## Homo sapiens MMP28 Matrix metalloproteinase-28

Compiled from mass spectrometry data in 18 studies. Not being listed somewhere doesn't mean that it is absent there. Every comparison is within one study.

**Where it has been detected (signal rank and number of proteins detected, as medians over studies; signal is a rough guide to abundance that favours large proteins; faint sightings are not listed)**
• lung fibroblasts on scaffold	rank 170 of 390 (1 study)
• temporal artery	rank 740 of 4200 (1 study)
• occipital artery	rank 780 of 4200 (1 study)
• lens capsule	rank 380 of 680 (2 studies, 230 to 520)
• bronchial epithelial cells	rank 1800 of 3700 (1 study)
• colon organoids	rank 2800 of 6800 (1 study)
• pancreas	rank 3500 of 6400 (1 study)
• anterior lens capsule	rank 3500 of 5500 (1 study)
• organotypic epidermis	rank 4000 of 6700 (1 study)
• lung	rank 6100 of 8800 (3 studies, 1200 to 6200)

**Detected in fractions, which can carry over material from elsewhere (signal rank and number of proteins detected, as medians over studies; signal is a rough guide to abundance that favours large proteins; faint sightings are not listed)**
• lung, extracellular matrix	rank 37 of 320 (1 study)
• BxPC-3 cells, culture medium	rank 600 of 2600 (1 study)

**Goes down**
• development group (neonates and infants) vs children and adults [brain microvessels isolated from post-mortem human cortex]: 5.9-fold (n=10)
• lung tumor vs normal tumor-adjacent tissue [lung tissue of non-small cell lung cancer patients]: 2.1-fold (n=25)
• large cell neuroendocrine carcinoma vs adenocarcinoma [early-stage non-small cell lung cancer tumours]: 1.4-fold (n=10)

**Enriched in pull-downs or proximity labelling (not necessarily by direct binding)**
• nanoparticle set B enrichment vs no nanoparticles [human cerebrospinal fluid peptides in the flow-through of mixed-mode anion exchange glycopeptide enrichment]: quantified only in Nanoparticle B (n=2)